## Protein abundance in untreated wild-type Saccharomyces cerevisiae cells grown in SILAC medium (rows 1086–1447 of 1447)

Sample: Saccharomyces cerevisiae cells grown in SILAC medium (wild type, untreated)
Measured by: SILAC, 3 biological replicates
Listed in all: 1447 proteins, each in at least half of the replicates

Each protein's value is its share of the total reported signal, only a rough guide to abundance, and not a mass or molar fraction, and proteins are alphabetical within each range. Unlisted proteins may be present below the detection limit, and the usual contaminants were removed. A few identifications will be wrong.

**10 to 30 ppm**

| Gene | Description |
| --- | --- |
| AAC1 | ADP,ATP carrier protein 1 |
| AAP1 | Alanine/arginine aminopeptidase |
| ABP140 | tRNA(Thr) (cytosine(32)-N(3))-methyltransferase |
| ACF4 | Assembly-complementing factor 4 |
| ACL4 | Assembly chaperone of RPL4 |
| AFG3 | Mitochondrial inner membrane m-AAA protease component YTA10 |
| AMD1 | AMP deaminase |
| APL4 | AP-1 complex subunit gamma-1 |
| APL6 | AP-3 complex subunit beta |
| ARD1 | N-terminal acetyltransferase A complex catalytic subunit ARD1 |
| ARO10 | Transaminated amino acid decarboxylase |
| ARP9 | Actin-like protein ARP9 |
| ARX1 | Probable metalloprotease ARX1 |
| AYR1 | NADPH-dependent 1-acyldihydroxyacetone phosphate reductase |
| BEM2 | GTPase-activating protein BEM2/IPL2 |
| BNA1 | 3-hydroxyanthranilate 3,4-dioxygenase |
| BNA5 | Kynureninase |
| BNI5 | Bud neck protein 5 |
| BUG1 | Binder of USO1 and GRH1 protein 1 |
| CAR2 | Ornithine aminotransferase |
| CCR4 | CCR4-Not complex 3'-5'-exoribonuclease subunit Ccr4 |
| CDC55 | Protein phosphatase PP2A regulatory subunit B |
| CEX1 | Cytoplasmic export protein 1 |
| CGI121 | EKC/KEOPS complex subunit CGI121 |
| CHS5 | Chitin biosynthesis protein CHS5 |
| CMK2 | Calcium/calmodulin-dependent protein kinase II |
| CMP2 | Serine/threonine-protein phosphatase 2B catalytic subunit A2 |
| CNB1 | Calcineurin subunit B |
| COA3 | Cytochrome c oxidase assembly factor 3, mitochondrial |
| COQ1 | Hexaprenyl pyrophosphate synthase, mitochondrial |
| COQ11 | MIOREX complex component 2 |
| COX12 | Cytochrome c oxidase subunit 12, mitochondrial |
| CPR7 | Peptidyl-prolyl cis-trans isomerase CYP7 |
| CPT1 | Cholinephosphotransferase 1 |
| CTF4 | DNA polymerase alpha-binding protein |
| CUZ1 | CDC48-associated ubiquitin-like/zinc finger protein 1 |
| CYC3 | Holocytochrome-c synthase |
| DAP1 | Damage response protein 1 |
| DBP10 | ATP-dependent RNA helicase DBP10 |
| DBP9 | ATP-dependent RNA helicase DBP9 |
| DDI1 | DNA damage-inducible protein 1 |
| DLD1 | D-lactate dehydrogenase [cytochrome] 1, mitochondrial |
| DLD2 | D-2-hydroxyglutarate--pyruvate transhydrogenase DLD2 |
| DOG2/DOG1 | 2-deoxyglucose-6-phosphate phosphatase 2 |
| ECM16 | Probable ATP-dependent RNA helicase DHR1 |
| ECM30 | Protein ECM30 |
| EFM5 | Protein-lysine N-methyltransferase EFM5 |
| EMC1 | ER membrane protein complex subunit 1 |
| EMP47 | Protein EMP47 |
| EMW1 | Essential for maintenance of the cell wall protein 1 |
| END3 | Actin cytoskeleton-regulatory complex protein END3 |
| ENP1 | Essential nuclear protein 1 |
| ENT2 | Epsin-2 |
| FAL1 | ATP-dependent RNA helicase FAL1 |
| FMP41 | Oxaloacetate tautomerase FMP41, mitochondrial |
| FMP46 | Putative redox protein FMP46, mitochondrial |
| GCD1 | Translation initiation factor eIF2B subunit gamma |
| GCD10 | tRNA (adenine(58)-N(1))-methyltransferase non-catalytic subunit TRM6 |
| GCD2 | Translation initiation factor eIF2B subunit delta |
| GDA1 | Guanosine-diphosphatase |
| GDH2 | NAD-specific glutamate dehydrogenase |
| GFD1 | mRNA transport factor GFD1 |
| GIM3 | Prefoldin subunit 4 |
| GIM5 | Prefoldin subunit 5 |
| GIR2 | Protein GIR2 |
| GLC8 | Protein GLC8 |
| GON7 | EKC/KEOPS complex subunit GON7 |
| GOS1 | Golgi SNAP receptor complex member 1 |
| GPH1 | Glycogen phosphorylase |
| GRH1 | GRASP65 homolog protein 1 |
| GSH1 | Glutamate--cysteine ligase |
| GSY2/GSY1 | Glycogen [starch] synthase isoform 2 |
| HAM1 | Inosine triphosphate pyrophosphatase |
| HEM13 | Oxygen-dependent coproporphyrinogen-III oxidase |
| HEM14 | Protoporphyrinogen oxidase |
| HEM3 | Porphobilinogen deaminase |
| HMG2 | 3-hydroxy-3-methylglutaryl-coenzyme A reductase 2 |
| HOG1 | Mitogen-activated protein kinase HOG1 |
| HRB1 | Serine/arginine (SR)-type shuttling mRNA binding protein HRB1 |
| HRT1 | RING-box protein HRT1 |
| HXT1 | Low-affinity glucose transporter HXT1 |
| IFA38 | Very-long-chain 3-oxoacyl-CoA reductase |
| IGO1 | mRNA stability protein IGO1 |
| IKI3 | Elongator complex protein 1 |
| IMH1 | Golgin IMH1 |
| IRC21 | Increased recombination centers protein 21 |
| KIN1 | Serine/threonine protein kinase KIN1 |
| KTI12 | Protein KTI12 |
| LAG1 | Ceramide synthase LAG1 |
| LHS1 | Heat shock protein 70 homolog LHS1 |
| LSM12 | Protein LSM12 |
| LSM6 | LSM complex subunit LSM6 |
| LTV1 | Protein LTV1 |
| MAK5 | ATP-dependent RNA helicase MAK5 |
| MAM3 | Protein MAM3 |
| MAS1 | Mitochondrial-processing peptidase subunit beta |
| MCM5 | Minichromosome maintenance protein 5 |
| MCM6 | DNA replication licensing factor MCM6 |
| MET10 | Sulfite reductase [NADPH] flavoprotein component |
| MET14 | Adenylyl-sulfate kinase |
| MEU1 | S-methyl-5'-thioadenosine phosphorylase |
| MFT1 | THO complex subunit MFT1 |
| MGM1 | Dynamin-like GTPase MGM1, mitochondrial |
| MIA40 | Mitochondrial intermembrane space import and assembly protein 40 |
| MKT1 | Post-transcriptional regulator MKT1 |
| MLP1 | Protein MLP1 |
| MOT2 | General negative regulator of transcription subunit 4 |
| MPD2 | Protein disulfide isomerase MPD2 |
| MRP51 | Small ribosomal subunit protein bS1m |
| MRPL51 | Large ribosomal subunit protein mL43 |
| MSC1 | Meiotic sister chromatid recombination protein 1 |
| MSC3 | Meiotic sister-chromatid recombination protein 3 |
| MSH2 | DNA mismatch repair protein MSH2 |
| MYO5 | Myosin-5 |
| NBP2 | NAP1-binding protein 2 |
| NIP7 | 60S ribosome subunit biogenesis protein NIP7 |
| NMT1 | Glycylpeptide N-tetradecanoyltransferase |
| NNR1 | NAD(P)H-hydrate epimerase |
| NOP14 | Nucleolar complex protein 14 |
| NOT5 | General negative regulator of transcription subunit 5 |
| NPL4 | Nuclear protein localization protein 4 |
| NPY1 | NAD-capped RNA hydrolase NPY1 |
| NQM1 | Transaldolase NQM1 |
| NUC1 | Mitochondrial nuclease |
| NUP133 | Nucleoporin NUP133 |
| NUP159 | Nucleoporin NUP159 |
| NUP188 | Nucleoporin NUP188 |
| NUP49 | Nucleoporin NUP49/NSP49 |
| NUP57 | Nucleoporin NUP57 |
| OSH6 | Oxysterol-binding protein homolog 6 |
| OSH7 | Oxysterol-binding protein homolog 7 |
| PAM16 | Mitochondrial import inner membrane translocase subunit TIM16 |
| PAM18 | Mitochondrial import inner membrane translocase subunit TIM14 |
| PAT1 | Deadenylation-dependent mRNA-decapping factor PAT1 |
| PDR5 | Pleiotropic ABC efflux transporter of multiple drugs |
| PEX14 | Peroxisomal membrane protein PEX14 |
| PEX30 | Peroxisomal membrane protein PEX30 |
| PGA2 | Processing of GAS1 and ALP protein 2 |
| PGA3 | Plasma membrane-associated coenzyme Q6 reductase PGA3 |
| PHO3 | Constitutive acid phosphatase |
| PIH1 | Protein interacting with Hsp90 1 |
| POL12 | DNA polymerase alpha subunit B |
| POL2 | DNA polymerase epsilon catalytic subunit A |
| POS5 | NADH kinase POS5, mitochondrial |
| PRE3 | Proteasome subunit beta type-1 |
| PTA1 | Pre-tRNA-processing protein PTA1 |
| PTC5 | [Pyruvate dehydrogenase [acetyl-transferring]]-phosphatase 1, mitochondrial |
| PTK2 | Serine/threonine-protein kinase PTK2/STK2 |
| PUF3 | mRNA-binding protein PUF3 |
| PXP2 | Peroxisomal protein 2 |
| REG1 | Resistance to glucose repression protein 1 |
| REI1 | Cytoplasmic 60S subunit biogenesis factor REI1 |
| RFC1 | Replication factor C subunit 1 |
| RFC3 | Replication factor C subunit 3 |
| RHO1 | GTP-binding protein RHO1 |
| RHO5 | GTP-binding protein RHO5 |
| RIM20 | pH-response regulator protein palA/RIM20 |
| RIO2 | Serine/threonine-protein kinase RIO2 |
| RLP24 | Ribosome biogenesis protein RLP24 |
| RPA14 | DNA-directed RNA polymerase I subunit RPA14 |
| RPO31 | DNA-directed RNA polymerase III subunit RPC1 |
| RQC2 | Ribosome quality control complex subunit 2 |
| RRP12 | Ribosomal RNA-processing protein 12 |
| RRP15 | Ribosomal RNA-processing protein 15 |
| RRP43 | Exosome complex component RRP43 |
| RSA4 | Ribosome assembly protein 4 |
| RSC9 | Chromatin structure-remodeling complex subunit RSC9 |
| RSM23 | Small ribosomal subunit protein mS29 |
| SAP185 | SIT4-associating protein SAP185 |
| SDH2 | Succinate dehydrogenase [ubiquinone] iron-sulfur subunit, mitochondrial |
| SDS22 | Protein phosphatase 1 regulatory subunit SDS22 |
| SED5 | Integral membrane protein SED5 |
| SEG1 | Eisosome protein SEG1 |
| SER3 | D-3-phosphoglycerate dehydrogenase 1 |
| SFB3 | SED5-binding protein 3 |
| SFM1 | Protein arginine N-methyltransferase SFM1 |
| SGT1 | Protein SGT1 |
| SIN3 | Transcriptional regulatory protein SIN3 |
| SKP1 | Suppressor of kinetochore protein 1 |
| SMD3 | Small nuclear ribonucleoprotein Sm D3 |
| SML1 | Ribonucleotide reductase inhibitor protein SML1 |
| SNF7 | Vacuolar-sorting protein SNF7 |
| SNZ2/SNZ3 | Probable pyridoxal 5'-phosphate synthase subunit SNZ2 |
| SOF1 | Protein SOF1 |
| SOL1 | 6-phosphogluconolactonase-like protein 1 |
| SOL2 | 6-phosphogluconolactonase-like protein 2 |
| SOL4 | 6-phosphogluconolactonase 4 |
| SPB1 | 27S pre-rRNA (guanosine(2922)-2'-O)-methyltransferase |
| SPE2 | S-adenosylmethionine decarboxylase proenzyme |
| SQT1 | Ribosome assembly protein SQT1 |
| SRP14 | Signal recognition particle subunit SRP14 |
| SRY1 | L-threo-3-hydroxyaspartate ammonia-lyase |
| SSF2/SSF1 | Ribosome biogenesis protein SSF2 |
| STE23 | A-factor-processing enzyme |
| STF2 | ATPase-stabilizing factor 15 kDa protein |
| SUS1 | SAGA complex subunit SUS1 |
| SXM1 | Importin beta SMX1 |
| TAE1 | Alpha N-terminal protein methyltransferase 1 |
| TAF12 | SAGA complex/transcription factor TFIID complex subunit TAF12 |
| TAH1 | TPR repeat-containing protein associated with Hsp90 |
| THI20 | Hydroxymethylpyrimidine/phosphomethylpyrimidine kinase THI20 |
| TIF4632 | Eukaryotic initiation factor 4F subunit p130 |
| TIM23 | Mitochondrial import inner membrane translocase subunit TIM23 |
| TMA46 | Translation machinery-associated protein 46 |
| TOH1 | Probable circularly permuted 1,3-beta-glucanase YJL171C |
| TOM20 | Mitochondrial import receptor subunit TOM20 |
| TOM71 | Protein TOM71 |
| TRM8 | tRNA (guanine-N(7)-)-methyltransferase |
| TRM9 | tRNA (carboxymethyluridine(34)-5-O)-methyltransferase |
| TSR1 | Ribosome biogenesis protein TSR1 |
| TUP1 | General transcriptional corepressor TUP1 |
| TY1B-MR1/TY1B-BL | Transposon Ty1-MR1 Gag-Pol polyprotein |
| UBC13 | Ubiquitin-conjugating enzyme E2 13 |
| UBX4 | UBX domain-containing protein 4 |
| UFD4 | Ubiquitin fusion degradation protein 4 |
| UPF3 | Nonsense-mediated mRNA decay protein 3 |
| UTP25 | U3 small nucleolar RNA-associated protein 25 |
| VHS2 | Protein VHS2 |
| VPS29 | Vacuolar protein sorting-associated protein 29 |
| VPS5 | Vacuolar protein sorting-associated protein 5 |
| VPS60 | Vacuolar protein-sorting-associated protein 60 |
| VTC4 | Vacuolar transporter chaperone complex subunit 4 |
| WBP1 | Dolichyl-diphosphooligosaccharide--protein glycosyltransferase subunit WBP1 |
| YCF1 | Metal resistance protein YCF1 |
| YCK2 | Casein kinase I homolog 2 |
| YCR016W | Uncharacterized protein YCR016W |
| YDL085C-A | SERF-like protein YDL085C-A |
| YFR006W | Uncharacterized peptidase YFR006W |
| YGP1 | Protein YGP1 |
| YGR017W | Uncharacterized protein YGR017W |
| YGR210C | Uncharacterized GTP-binding protein YGR210C |
| YIP3 | Prenylated Rab acceptor 1 |
| YJR096W | Uncharacterized oxidoreductase YJR096W |
| YLR419W | Putative ATP-dependent RNA helicase YLR419W |
| YNR021W | UPF0674 endoplasmic reticulum membrane protein YNR021W |
| YOR283W | Broad-specificity phosphatase YOR283W |
| YRB2 | Ran-specific GTPase-activating protein 2 |

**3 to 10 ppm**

| Gene | Protein name |
| --- | --- |
| ABD1 | mRNA cap guanine-N(7) methyltransferase |
| AIM21 | Altered inheritance of mitochondria protein 21 |
| AIM3 | Altered inheritance of mitochondria protein 3 |
| ALG9 | Alpha-1,2-mannosyltransferase ALG9 |
| APD1 | Actin patches distal protein 1 |
| APE4 | Aspartyl aminopeptidase 4 |
| APL5 | AP-3 complex subunit delta |
| APM1 | AP-1 complex subunit mu-1-I |
| ASK10 | Activator of SKN7 protein 10 |
| BCH1 | Protein BCH1 |
| BZZ1 | Protein BZZ1 |
| CAB3 | Coenzyme A biosynthesis protein 3 |
| CBK1 | Serine/threonine-protein kinase CBK1 |
| CCL1 | Cyclin CCL1 |
| CDC21 | Thymidylate synthase |
| CDC8 | Thymidylate kinase |
| CIR2 | Probable electron transfer flavoprotein-ubiquinone oxidoreductase, mitochondrial |
| CKI1 | Choline kinase |
| CLP1 | mRNA cleavage and polyadenylation factor CLP1 |
| COQ5 | 2-methoxy-6-polyprenyl-1,4-benzoquinol methylase, mitochondrial |
| CYR1 | Adenylate cyclase |
| CYT1 | Cytochrome c1, heme protein, mitochondrial |
| DCP2 | m7GpppN-mRNA hydrolase |
| DMA2 | E3 ubiquitin-protein ligase DMA2 |
| DNM1 | Dynamin-related protein DNM1 |
| DUR1,2 | Urea amidolyase |
| ELP2 | Elongator complex protein 2 |
| ENP2 | Ribosome biogenesis protein ENP2 |
| ENT5 | Epsin-5 |
| FBP26 | Fructose-2,6-bisphosphatase |
| FRA1 | Putative Xaa-Pro aminopeptidase FRA1 |
| GLC3 | 1,4-alpha-glucan-branching enzyme |
| GYP7 | GTPase-activating protein GYP7 |
| HFD1 | Fatty aldehyde dehydrogenase HFD1 |
| HMG1 | 3-hydroxy-3-methylglutaryl-coenzyme A reductase 1 |
| HTZ1 | Histone H2A.Z |
| IOC4 | ISWI one complex protein 4 |
| ISD11 | Protein ISD11 |
| ISU1 | Iron sulfur cluster assembly protein 1, mitochondrial |
| JEM1 | DnaJ-like chaperone JEM1 |
| KIC1 | Serine/threonine-protein kinase KIC1 |
| KRE6 | Beta-glucan synthesis-associated protein KRE6 |
| KTR3 | Probable mannosyltransferase KTR3 |
| LCB4 | Sphingoid long chain base kinase 4 |
| LSB5 | LAS seventeen-binding protein 5 |
| LSG1 | Large subunit GTPase 1 |
| MDM20 | N-terminal acetyltransferase B complex subunit MDM20 |
| MDV1 | Mitochondrial division protein 1 |
| MEH1 | Protein MEH1 |
| MET5 | Sulfite reductase [NADPH] subunit beta |
| MGR1 | Mitochondrial inner membrane i-AAA protease supercomplex subunit MGR1 |
| MIC60 | MICOS complex subunit MIC60 |
| MNN9 | Mannan polymerase complexes subunit MNN9 |
| MRPS16 | Small ribosomal subunit protein bS16m |
| MRPS28 | Small ribosomal subunit protein uS15m |
| MRPS5 | Small ribosomal subunit protein uS5m |
| NEO1 | Phospholipid-transporting ATPase NEO1 |
| NPC2 | Phosphatidylglycerol/phosphatidylinositol transfer protein |
| NUP53 | Nucleoporin NUP53 |
| OST1 | Dolichyl-diphosphooligosaccharide--protein glycosyltransferase subunit 1 |
| PBA1 | Proteasome chaperone 1 |
| PET54 | Protein PET54 |
| PIN3 | [PSI+] inducibility protein 3 |
| PMC1 | Calcium-transporting ATPase 2 |
| POL1 | DNA polymerase alpha catalytic subunit A |
| POM152 | Nucleoporin POM152 |
| PPT1 | Serine/threonine-protein phosphatase T |
| PSE1 | Importin subunit beta-3 |
| PYK2 | Pyruvate kinase 2 |
| RPB8 | DNA-directed RNA polymerases I, II, and III subunit RPABC3 |
| RPC34 | DNA-directed RNA polymerase III subunit RPC6 |
| RSC3 | Chromatin structure-remodeling complex protein RSC3 |
| RSM10 | Small ribosomal subunit protein uS10m |
| RTN2 | Reticulon-like protein 2 |
| SAP190 | SIT4-associating protein SAP190 |
| SEC53 | Phosphomannomutase |
| SEN1 | Helicase SEN1 |
| SFT2 | Protein transport protein SFT2 |
| SGF29 | SAGA complex subunit SGF29 |
| SHE10 | Outer spore wall assembly protein SHE10 |
| SIT4 | Serine/threonine-protein phosphatase PP1-1 |
| SKI3 | Superkiller protein 3 |
| SLY1 | Protein SLY1 |
| SMC1 | Structural maintenance of chromosomes protein 1 |
| SMC3 | Structural maintenance of chromosomes protein 3 |
| SNF5 | SWI/SNF chromatin-remodeling complex subunit SNF5 |
| SPB4 | ATP-dependent rRNA helicase SPB4 |
| SRC1 | Inner nuclear membrane protein SRC1 |
| SSO1 | Protein SSO1 |
| STB3 | Protein STB3 |
| TFA2 | Transcription initiation factor IIE subunit beta |
| TFG1 | Transcription initiation factor IIF subunit alpha |
| TGL1 | Sterol esterase TGL1 |
| THI6 | Thiamine biosynthetic bifunctional enzyme |
| THO2 | THO complex subunit 2 |
| TMA108 | Protein TMA108 |
| TRM82 | tRNA (guanine-N(7)-)-methyltransferase non-catalytic subunit TRM82 |
| TSA2 | Peroxiredoxin TSA2 |
| TYR1 | Prephenate dehydrogenase [NADP(+)] |
| UBC5 | Ubiquitin-conjugating enzyme E2-16 kDa |
| UBX7 | UBX domain-containing protein 7 |
| URB2 | Nucleolar pre-ribosomal-associated protein 2 |
| UTP10 | U3 small nucleolar RNA-associated protein 10 |
| UTP13 | U3 small nucleolar RNA-associated protein 13 |
| UTP22 | U3 small nucleolar RNA-associated protein 22 |
| UTP9 | U3 small nucleolar RNA-associated protein 9 |
| VPS64 | Vacuolar protein sorting-associated protein 64 |
| VTI1 | t-SNARE VTI1 |
| YBT1 | ATP-dependent bile acid permease |
| YDL086W | Putative carboxymethylenebutenolidase |
| YDR061W | Uncharacterized ABC transporter ATP-binding protein YDR061W |
| YGR266W | Uncharacterized protein YGR266W |
| YIM1 | Protein YIM1 |
| YKR070W | Mitochondrial hydrolase YKR070W |
| YNR034W-A | Uncharacterized protein YNR034W-A |
| ZNG1 | Zinc-regulated GTPase metalloprotein activator 1 |
| ZTA1 | Probable quinone oxidoreductase |

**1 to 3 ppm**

| Gene | Protein name |
| --- | --- |
| ALD3 | Aldehyde dehydrogenase [NAD(P)+] 2 |
| AOS1 | DNA damage tolerance protein RHC31 |
| ARP8 | Actin-like protein ARP8 |
| ECM4 | Glutathione S-transferase omega-like 2 |
| LSM3 | LSM complex subunit LSM3 |
| RIM4 | Meiotic activator RIM4 |
| RNH70 | RNA exonuclease 1 |
| YPK2 | Serine/threonine-protein kinase YPK2/YKR2 |